NAD(P)H dehydrogenase [quinone] 1 (Nqo1), Cricetulus griseus [G3I015]

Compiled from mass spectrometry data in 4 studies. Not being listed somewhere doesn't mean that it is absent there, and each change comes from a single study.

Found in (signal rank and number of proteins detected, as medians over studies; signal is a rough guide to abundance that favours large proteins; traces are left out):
• CHO cells [no. 200 of 1100 (1 study)]
• CHO-K1GS cells [no. 2700 of 4700 (1 study)]
• CHO-K1 cells [no. 2900 of 5000 (2 studies, 2100 to 3700)]

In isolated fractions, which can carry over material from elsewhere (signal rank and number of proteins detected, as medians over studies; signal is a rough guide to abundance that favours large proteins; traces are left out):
• CHO cells, culture medium [no. 340 of 1400 (1 study)]